# TTLL4 (Tubulin monoglutamylase TTLL4), Homo sapiens [Q14679]

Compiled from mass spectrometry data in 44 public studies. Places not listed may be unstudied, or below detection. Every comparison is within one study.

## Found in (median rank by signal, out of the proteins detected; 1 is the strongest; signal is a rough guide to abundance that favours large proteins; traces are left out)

- cancer cell lines: no. 1400 of 7300 (1 study)
- blood neutrophils: no. 2400 of 4400 (2 studies, 2200 to 2500)
- K562 cells: no. 3600 of 7600 (2 studies, 2400 to 4800)
- HEK293T cells: no. 3700 of 7600 (3 studies, 2700 to 4000)
- SNU-423 cells: no. 4600 of 6600 (1 study)
- embryoid bodies: no. 5700 of 9500 (1 study)
- induced pluripotent stem cells: no. 5500 of 8800 (4 studies, 3800 to 6300)
- HCT116 cells: no. 6100 of 11000 (1 study)
- MDA-MB-468 cells: no. 6200 of 11000 (1 study)
- HEK293 cells: no. 5700 of 8800 (4 studies, 5300 to 5800)
- D283 Med cells: no. 6200 of 9600 (1 study)
- SK-MEL-28 cells: no. 6700 of 11000 (1 study)
- foreskin fibroblasts: no. 6200 of 9000 (1 study)
- T-REx-293 cells: no. 6200 of 8900 (1 study)
- Huh7 cells: no. 7000 of 11000 (1 study)
- 1321N1 cells: no. 7100 of 11000 (1 study)

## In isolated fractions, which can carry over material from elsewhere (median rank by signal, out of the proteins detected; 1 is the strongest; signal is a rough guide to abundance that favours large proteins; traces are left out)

- T47D cells, mitochondria: no. 160 of 2100 (1 study)
- MDA-MB-231 cells, mitochondria: no. 180 of 2100 (1 study)
- MCF-12F cells, mitochondria: no. 240 of 2100 (1 study)

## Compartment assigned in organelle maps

- cytosol: NCI-H1975 cells, NCI-H2009 cells, NCI-H727 cells, HEK293 cells
- cytosol, including cytoskeleton: HCC827 cells, NCI-H322 cells

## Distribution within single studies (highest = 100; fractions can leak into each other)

- HCC1954 cells 100, LCC2 cells 78, HCC70 cells 57, SK-BR-3 cells 56, down to MCF7 cells 26
- CAL-51 cells 100, HCC38 cells 90, HCC1143 cells 85, SUM149PT cells 72, down to HCC1419 cells 50
- DND-41 cells 100, PEER cells 80, HPB-ALL cells 75, Jurkat cells 75, down to MOLT-4 cells 28

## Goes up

- FACS-sorted erythroid cells from in vitro differentiation of human CD34+ hematopoietic stem and progenitor cells; polychromatophilic stage vs late basophilic stage: 2.9x (n=4)
- FACS-sorted erythroid cells from in vitro differentiation of human CD34+ hematopoietic stem and progenitor cells; orthochromatic stage vs polychromatophilic stage: 3.8x (n=4)
- human HEK293T cells; MLN4924 (2 µM, 24 h) vs DMSO: 1.9x (n=3)
- human HEK293T cells; MG132 vs DMSO in complete medium: 1.7x (n=4)
- human HEK293T cells; MLN4924 vs DMSO in complete medium: 2.2x (n=4)
- human HEK293T cells; MLN4924 vs DMSO in cysteine-free medium: 2.5x (n=4)
- human K029A melanoma cells; pitavastatin plus GGPP vs pitavastatin alone, in BRAF-inhibitor resistant cells: 1.6x (n=3)
- conditioned medium of human LX-2 hepatic stellate cell line; TGF-β1 vs untreated: 2.6x (n=4)
- human TOV-112D ovarian cancer cells treated with transfection reagent; tRNALeu(TAA) transfection vs no tRNA, both with 100 nM camptothecin: 1.5x (n=3)

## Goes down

- human A431 epidermoid carcinoma cells; gefitinib (48 h) vs untreated, both with control siRNA: 1.3x (n=3)
- cultured human cells (FamC set); Torin vs DMSO: 1.8x (n=4)
- embryoid bodies differentiated from human HS980 embryonic stem cells vs human HS980 embryonic stem cells; embryoid body differentiation vs undifferentiated stem cells: 1.6x (n=3)
- human HEK cells with inducible His-tagged SPG7; doxycycline-induced SPG7 E409Q vs uninduced (DMSO): 1.8x (n=5)
- human HEK293T cells; chronic heat stress 39 °C for 4 days vs 37 °C, Hsp90β knockout: 1.7x (n=3)
- human HEK293T cells; miR-34a vs negative control siRNA: 1.4x (n=5)
- human HEK293T cells; abasic-modified miR-34a vs negative control siRNA: 1.3x (n=5)
- human Hep3B hepatoma cells with endogenous PNPLA3 (HiBiT-tagged); PNPLA3-I148M vs wild-type PNPLA3: 1.4x (n=8)
- human hiPSC-derived Ngn2-induced neurons vs human hiPSCs; Ngn2-induced neurons (18 days) vs hiPSCs: quantified only in hiPSC (n=2)
- H9 human embryonic stem cells differentiating into induced neurons by NGN2 induction; day 1 vs day 0 of neuronal differentiation: 1.8x (n=2)
- H9 human embryonic stem cells differentiating into induced neurons by NGN2 induction; day 2 vs day 0 of neuronal differentiation: 3.3x (n=2)
- H9 human embryonic stem cells differentiating into induced neurons by NGN2 induction; day 4 vs day 0 of neuronal differentiation: 5.1x (n=2)
- H9 human embryonic stem cells differentiating into induced neurons by NGN2 induction; day 6 vs day 0 of neuronal differentiation: 5.3x (n=2); this study has 3 more such comparisons
- human KOLF2.1J iPSCs differentiated into neurons in culture; day 3 of neuronal differentiation vs undifferentiated iPSCs: 6.3x (n=5)
- human KOLF2.1J iPSCs differentiated into neurons in culture; day 10 of neuronal differentiation vs undifferentiated iPSCs: 190x (n=5)
- human NGN3-inducible iPSC-derived neurons (NGN3m line) differentiated in culture; day 1 vs day 0 of doxycycline-induced NGN3 differentiation: quantified only in Day 0 (n=3)
- human NGN3-inducible iPSC-derived neurons (NGN3m line) differentiated in culture; day 3 vs day 0 of doxycycline-induced NGN3 differentiation: quantified only in Day 0 (n=3)
- human NGN3-inducible iPSC-derived neurons (NGN3m line) differentiated in culture; day 5 vs day 0 of doxycycline-induced NGN3 differentiation: quantified only in Day 0 (n=3)
- human K029A melanoma cells; pitavastatin (24 h) vs DMSO, in BRAF-inhibitor resistant cells: 1.5x (n=3)
- human K029A melanoma cells; chronic BRAF-inhibitor resistant vs parental, both DMSO-treated: 1.5x (n=3)
- human MD55A3 melanoma cells; IFNγ (250 U/ml, 48 h) vs untreated: quantified only in Untreated (n=2)
- human NCI-H1944 lung adenocarcinoma cells; IFN-γ (24 h) vs no IFN-γ, both with negative control siRNA: 1.5x (n=3)
- human NCI-H1944 lung adenocarcinoma cells; IFN-γ (48 h) vs no IFN-γ, both with negative control siRNA: 1.8x (n=3)
- human NCI-H1944 lung adenocarcinoma cells; IFN-γ (24 h) vs no IFN-γ, both with PTP4A1 siRNA: 1.3x (n=3)
- human NCI-H1944 lung adenocarcinoma cells; IFN-γ (48 h) vs no IFN-γ, both with PTP4A1 siRNA: 1.4x (n=3)

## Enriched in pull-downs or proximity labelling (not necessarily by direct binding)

- streptavidin pull-downs of biotinylated proteins from human cells with doxycycline-inducible TurboID fusions; RAF1 catalytic domain-TurboID vs GFP-TurboID, both in full medium: 2.1x (n=3)
- streptavidin pull-downs of biotinylated proteins from human cells with doxycycline-inducible TurboID fusions; RAF1 catalytic domain-TurboID vs GFP-TurboID, both serum starved for 20 h: 2x (n=3)
- streptavidin pull-downs of biotinylated proteins from human cells with doxycycline-inducible TurboID fusions; RAF1 catalytic domain-TurboID vs GFP-TurboID, both amino acid starved for 30 min: 2.3x (n=3)
- streptavidin pull-downs of biotinylated proteins from human HEK293 DPP9 knockout Flp-In T-REx cells; HA-miniTurboID-DPP9 S730A pull-down vs cells without bait, both with thapsigargin: 24x (n=2)

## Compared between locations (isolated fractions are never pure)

- human neural stem cells; nucleus vs cytosol: 1.5x lower (n=4)